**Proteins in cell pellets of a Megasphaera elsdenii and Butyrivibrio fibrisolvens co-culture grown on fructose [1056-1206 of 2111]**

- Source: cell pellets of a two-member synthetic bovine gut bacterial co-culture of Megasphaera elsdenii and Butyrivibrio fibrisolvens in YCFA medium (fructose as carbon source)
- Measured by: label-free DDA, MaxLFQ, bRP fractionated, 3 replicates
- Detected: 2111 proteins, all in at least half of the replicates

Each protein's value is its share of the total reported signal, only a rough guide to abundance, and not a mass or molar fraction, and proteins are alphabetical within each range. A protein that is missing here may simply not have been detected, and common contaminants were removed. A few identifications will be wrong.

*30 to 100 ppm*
- nucleotide exchange factor GrpE (AVO73520.1) from Megasphaera elsdenii
- carbohydrate kinase (AVO73525.1) from Megasphaera elsdenii
- peptidase C1 (AVO73644.1) from Megasphaera elsdenii
- bifunctional tRNA (adenosine(37)-N6)-threonylcarbamoyltransferase complex ATPase subunit type 1 TsaE/phosphotransferase (AVO73695.1) from Megasphaera elsdenii
- oxaloacetate decarboxylase (AVO73758.1) from Megasphaera elsdenii
- acyl carrier protein (AVO73763.1) from Megasphaera elsdenii
- LPS export ABC transporter ATP-binding protein (AVO73774.1) from Megasphaera elsdenii
- 3-deoxy-manno-octulosonate cytidylyltransferase (AVO73779.1) from Megasphaera elsdenii
- acyl-ACP--UDP-N-acetylglucosamine O-acyltransferase (AVO73785.1) from Megasphaera elsdenii
- type III pantothenate kinase (AVO73824.1) from Megasphaera elsdenii
- arginine--tRNA ligase (AVO73845.1) from Megasphaera elsdenii
- hypothetical protein C6362_02285 (AVO73868.1) from Megasphaera elsdenii
- RNA-binding protein (AVO73875.1) from Megasphaera elsdenii
- amino acid ABC transporter substrate-binding protein (AVO73887.1) from Megasphaera elsdenii
- histidinol dehydrogenase (AVO73916.1) from Megasphaera elsdenii
- hypothetical protein C6362_02595 (AVO73926.1) from Megasphaera elsdenii
- dicarboxylate/amino acid:cation symporter (AVO73934.1) from Megasphaera elsdenii
- shikimate kinase (AVO73959.1) from Megasphaera elsdenii
- PTS glucose transporter subunit IIA (AVO74011.1) from Megasphaera elsdenii
- pyridoxamine kinase (AVO74069.1) from Megasphaera elsdenii
- DNA gyrase subunit A (AVO74087.1) from Megasphaera elsdenii
- hydratase (AVO74154.1) from Megasphaera elsdenii
- NAD-dependent isocitrate dehydrogenase (AVO74156.1) from Megasphaera elsdenii
- hypothetical protein C6362_04190 (AVO74202.1) from Megasphaera elsdenii
- 30S ribosomal protein S18 (AVO74234.1) from Megasphaera elsdenii
- carbonic anhydrase (AVO74358.1) from Megasphaera elsdenii
- tyrosine--tRNA ligase (AVO74411.1) from Megasphaera elsdenii
- 50S ribosomal protein L23 (AVO74424.1) from Megasphaera elsdenii
- 50S ribosomal protein L16 (AVO74429.1) from Megasphaera elsdenii
- 50S ribosomal protein L24 (AVO74433.1) from Megasphaera elsdenii
- 30S ribosomal protein S11 (AVO74449.1) from Megasphaera elsdenii
- PTS mannitol transporter subunit IICBA (AVO74517.1) from Megasphaera elsdenii
- phosphoglycerate dehydrogenase (AVO74543.1) from Megasphaera elsdenii
- DNA-binding protein (AVO74558.1) from Megasphaera elsdenii
- homoserine dehydrogenase (AVO74594.1) from Megasphaera elsdenii
- homoserine kinase (AVO74595.1) from Megasphaera elsdenii
- amino acid-binding protein (AVO74604.1) from Megasphaera elsdenii
- hypothetical protein C6362_06760 (AVO74651.1) from Megasphaera elsdenii
- DUF1653 domain-containing protein (AVO74659.1) from Megasphaera elsdenii
- peptidase M16 (AVO74780.1) from Megasphaera elsdenii
- Holliday junction resolvase RuvX (AVO74815.1) from Megasphaera elsdenii
- UPF0365 family protein (AVO74831.1) from Megasphaera elsdenii
- preprotein translocase subunit YajC (AVO74868.1) from Megasphaera elsdenii
- diaminopimelate decarboxylase (AVO74874.1) from Megasphaera elsdenii
- aldehyde dehydrogenase family protein (AVO74939.1) from Megasphaera elsdenii
- DUF3298 domain-containing protein (AVO74953.1) from Megasphaera elsdenii
- preprotein translocase subunit SecA (AVO75015.1) from Megasphaera elsdenii
- AVO75023.1 from Megasphaera elsdenii
- ribosome assembly RNA-binding protein YhbY (AVO75024.1) from Megasphaera elsdenii
- dihydrolipoamide dehydrogenase (AVO75062.1) from Megasphaera elsdenii
- phosphopentomutase (AVO75067.1) from Megasphaera elsdenii
- dihydroorotate dehydrogenase electron transfer subunit (AVO75232.1) from Megasphaera elsdenii
- 30S ribosomal protein S20 (AVO75238.1) from Megasphaera elsdenii
- methionyl-tRNA formyltransferase (AVO75325.1) from Megasphaera elsdenii
- bifunctional diaminohydroxyphosphoribosylaminopyrimidine deaminase/5-amino-6-(5-phosphoribosylamino)uracil reductase RibD (AVO75332.1) from Megasphaera elsdenii
- riboflavin synthase (AVO75333.1) from Megasphaera elsdenii
- transcriptional repressor LexA (AVO75378.1) from Megasphaera elsdenii
- hypothetical protein C6362_10990 (AVO75425.1) from Megasphaera elsdenii
- DUF2922 domain-containing protein (AVO75452.1) from Megasphaera elsdenii
- peptide chain release factor 2 (CCC74295.1) from Megasphaera elsdenii
- CS3B02G062900.1.cds1
- CS3B02G186000.1.cds1
- CS3D02G052100.1.cds1
- Uncharacterized protein, UPF0371 family (SHH01657.1) from Butyrivibrio fibrisolvens
- hypothetical protein SAMN02745229_00017 (SHH02200.1) from Butyrivibrio fibrisolvens
- Glycosyl hydrolases family 43 (SHH04335.1) from Butyrivibrio fibrisolvens
- iron (metal) dependent repressor, DtxR family (SHH04764.1) from Butyrivibrio fibrisolvens
- oligopeptide transport system ATP-binding protein (SHH12756.1) from Butyrivibrio fibrisolvens
- hypothetical protein SAMN02745229_00315 (SHH13240.1) from Butyrivibrio fibrisolvens
- Radical SAM superfamily enzyme, MoaA/NifB/PqqE/SkfB family (SHH14735.1) from Butyrivibrio fibrisolvens
- DNA-binding response regulator, LytR/AlgR family (SHH41264.1) from Butyrivibrio fibrisolvens
- zinc-ribbon domain-containing protein (SHH42051.1) from Butyrivibrio fibrisolvens
- Uncharacterized conserved protein, DUF1015 family (SHH42285.1) from Butyrivibrio fibrisolvens
- Radical SAM superfamily enzyme, MoaA/NifB/PqqE/SkfB family (SHH44155.1) from Butyrivibrio fibrisolvens
- Flavin reductase like domain-containing protein (SHH44557.1) from Butyrivibrio fibrisolvens
- L-ascorbate metabolism protein UlaG, beta-lactamase superfamily (SHH45174.1) from Butyrivibrio fibrisolvens
- simple sugar transport system ATP-binding protein (SHH45879.1) from Butyrivibrio fibrisolvens
- large subunit ribosomal protein L32 (SHH47553.1) from Butyrivibrio fibrisolvens
- ribosome biogenesis GTPase A (SHH48393.1) from Butyrivibrio fibrisolvens
- DNA-binding response regulator, OmpR family, contains REC and winged-helix (wHTH) domain (SHH55442.1) from Butyrivibrio fibrisolvens
- Galactose mutarotase (SHH57962.1) from Butyrivibrio fibrisolvens
- O-Glycosyl hydrolase (SHH58089.1) from Butyrivibrio fibrisolvens
- Enterochelin esterase (SHH58324.1) from Butyrivibrio fibrisolvens
- spermidine synthase (SHH66913.1) from Butyrivibrio fibrisolvens
- UDPglucose--hexose-1-phosphate uridylyltransferase (SHH68451.1) from Butyrivibrio fibrisolvens
- 3-methyl-2-oxobutanoate hydroxymethyltransferase (SHH68815.1) from Butyrivibrio fibrisolvens
- hypothetical protein SAMN02745229_00885 (SHH70651.1) from Butyrivibrio fibrisolvens
- ATP-dependent Clp protease ATP-binding subunit ClpX (SHH70846.1) from Butyrivibrio fibrisolvens
- anthranilate synthase component 2 (SHH82946.1) from Butyrivibrio fibrisolvens
- fructokinase (SHH85202.1) from Butyrivibrio fibrisolvens
- Beta-xylosidase (SHH85878.1) from Butyrivibrio fibrisolvens
- probable phosphoglycerate mutase (SHH94044.1) from Butyrivibrio fibrisolvens
- cytidine deaminase (SHH94440.1) from Butyrivibrio fibrisolvens
- Radical SAM superfamily enzyme YgiQ, UPF0313 family (SHI03142.1) from Butyrivibrio fibrisolvens
- dTDP-4-amino-4,6-dideoxygalactose transaminase (SHI03892.1) from Butyrivibrio fibrisolvens
- Spore germination protein YaaH (SHI04586.1) from Butyrivibrio fibrisolvens
- uridine kinase (SHI11899.1) from Butyrivibrio fibrisolvens
- Cellulose biosynthesis protein BcsQ (SHI12732.1) from Butyrivibrio fibrisolvens
- UDPglucose 6-dehydrogenase (SHI12994.1) from Butyrivibrio fibrisolvens
- RNA polymerase primary sigma factor (SHI15088.1) from Butyrivibrio fibrisolvens
- DNA ligase (NAD+) (SHI15155.1) from Butyrivibrio fibrisolvens
- DNA-binding transcriptional regulator, MarR family (SHI15188.1) from Butyrivibrio fibrisolvens
- hypothetical protein SAMN02745229_01689 (SHI15275.1) from Butyrivibrio fibrisolvens
- flagellar biosynthesis protein FlhF (SHI15396.1) from Butyrivibrio fibrisolvens
- flagellar hook-length control protein FliK (SHI15551.1) from Butyrivibrio fibrisolvens
- transcriptional pleiotropic repressor (SHI15672.1) from Butyrivibrio fibrisolvens
- basic membrane protein A (SHI15886.1) from Butyrivibrio fibrisolvens
- Uncharacterized membrane protein (SHI16014.1) from Butyrivibrio fibrisolvens
- 3-hydroxyacyl-[acyl-carrier-protein] dehydratase (SHI17233.1) from Butyrivibrio fibrisolvens
- flagellar hook-associated protein 2 (SHI17447.1) from Butyrivibrio fibrisolvens
- dihydropteroate synthase (SHI18622.1) from Butyrivibrio fibrisolvens
- fibro-slime domain-containing protein/pilin isopeptide linkage domain-containing protein (SHI18800.1) from Butyrivibrio fibrisolvens
- Cytidylate kinase (SHI20015.1) from Butyrivibrio fibrisolvens
- DNA-binding transcriptional regulator, XRE-family HTH domain (SHI20082.1) from Butyrivibrio fibrisolvens
- phosphocarrier protein (SHI20397.1) from Butyrivibrio fibrisolvens
- ribosomal protein L11 methyltransferase (SHI20726.1) from Butyrivibrio fibrisolvens
- heat-inducible transcription repressor HrcA (SHI20800.1) from Butyrivibrio fibrisolvens
- Putative restriction endonuclease (SHI21986.1) from Butyrivibrio fibrisolvens
- 3-isopropylmalate/(R)-2-methylmalate dehydratase large subunit (SHI22836.1) from Butyrivibrio fibrisolvens
- Uncharacterized conserved protein YloU, alkaline shock protein (Asp23) family (SHI23085.1) from Butyrivibrio fibrisolvens
- hypothetical protein SAMN02745229_02405 (SHI25149.1) from Butyrivibrio fibrisolvens
- N-acetyl-gamma-glutamyl-phosphate reductase (SHI25440.1) from Butyrivibrio fibrisolvens
- 1,4-alpha-glucan branching enzyme (SHI25959.1) from Butyrivibrio fibrisolvens
- SHI27649.1 from Butyrivibrio fibrisolvens
- Nicotinamidase-related amidase (SHI27928.1) from Butyrivibrio fibrisolvens
- dTDP-4-dehydrorhamnose 3,5-epimerase (SHI28332.1) from Butyrivibrio fibrisolvens
- carbohydrate diacid regulator (SHI29155.1) from Butyrivibrio fibrisolvens
- RNA methyltransferase, TrmH family (SHI36343.1) from Butyrivibrio fibrisolvens
- trk system potassium uptake protein TrkA (SHI39901.1) from Butyrivibrio fibrisolvens
- acetyl-CoA carboxylase carboxyl transferase subunit alpha (SHI49493.1) from Butyrivibrio fibrisolvens
- tRNA (guanine-N7-)-methyltransferase (SHI50159.1) from Butyrivibrio fibrisolvens
- cell division protease FtsH (SHI51755.1) from Butyrivibrio fibrisolvens
- catabolite repression HPr-like protein (SHI52174.1) from Butyrivibrio fibrisolvens
- F-type H+-transporting ATPase subunit c (SHI53361.1) from Butyrivibrio fibrisolvens
- serine protease Do (SHI53950.1) from Butyrivibrio fibrisolvens
- ribosome-associated protein (SHI56149.1) from Butyrivibrio fibrisolvens
- chromosome partitioning protein (SHI56639.1) from Butyrivibrio fibrisolvens
- EDD domain protein, DegV family (SHI63044.1) from Butyrivibrio fibrisolvens
- starch phosphorylase (SHI69635.1) from Butyrivibrio fibrisolvens
- iron(III) transport system permease protein (SHI70073.1) from Butyrivibrio fibrisolvens
- multiple sugar transport system permease protein (SHI70834.1) from Butyrivibrio fibrisolvens
- serine O-acetyltransferase (SHI72841.1) from Butyrivibrio fibrisolvens
- formate/nitrite transporter (SHI73367.1) from Butyrivibrio fibrisolvens
- acetolactate synthase, large subunit (SHI77776.1) from Butyrivibrio fibrisolvens
- F-type H+-transporting ATPase subunit gamma (SHI77936.1) from Butyrivibrio fibrisolvens
- Methyl-accepting chemotaxis protein (SHI80624.1) from Butyrivibrio fibrisolvens
- electron transport complex, RnfABCDGE type, B subunit (SHI84974.1) from Butyrivibrio fibrisolvens
- endoglucanase (SHI93876.1) from Butyrivibrio fibrisolvens
- Membrane protease subunit, stomatin/prohibitin family, contains C-terminal Zn-ribbon domain (SHI96412.1) from Butyrivibrio fibrisolvens
- hypothetical protein SAMN02745229_03920 (SHI97349.1) from Butyrivibrio fibrisolvens
- tagaturonate reductase (SHJ03046.1) from Butyrivibrio fibrisolvens